== Transmembrane emp24 domain-containing protein eca (eca), Drosophila melanogaster [Q9I7K5] ==

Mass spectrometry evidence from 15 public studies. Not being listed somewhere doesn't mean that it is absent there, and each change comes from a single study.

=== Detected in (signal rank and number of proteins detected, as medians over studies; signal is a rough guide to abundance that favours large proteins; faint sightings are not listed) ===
prepupa; rank 480 of 6900 (1 study)
whole body; rank 790 of 4300 (2 studies, 560 to 1000)
larva; rank 890 of 5100 (2 studies, 860 to 920)
midgut; rank 590 of 1900 (2 studies, 400 to 780)
flight muscle; rank 730 of 2200 (1 study)
S2R+ cells; rank 1100 of 4200 (1 study)
trachea; rank 460 of 700 (1 study)
testis; rank 1500 of 5700 (1 study)
head; rank 2000 of 5300 (3 studies, 1200 to 2400)

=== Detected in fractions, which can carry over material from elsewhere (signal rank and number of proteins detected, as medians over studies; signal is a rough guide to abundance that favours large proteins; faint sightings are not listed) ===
L2-4 cells, final pellet; rank 220 of 3300 (1 study)
L2-4 cells, soluble nuclear extract; rank 300 of 3800 (1 study)
L2-4 cells, membranes; rank 330 of 3900 (1 study)
S2 cells, lipid droplets; rank 420 of 4100 (1 study)
L2-4 cells, chromatin; rank 420 of 3400 (1 study)
L2-4 cells, cytoplasm; rank 620 of 3300 (1 study)
Kc167 cells, nucleus; rank 770 of 3600 (1 study)

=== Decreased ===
dissected guts of adult female Drosophila melanogaster; P. entomophila infection (16 h) vs uninfected: 1.5x (n=5)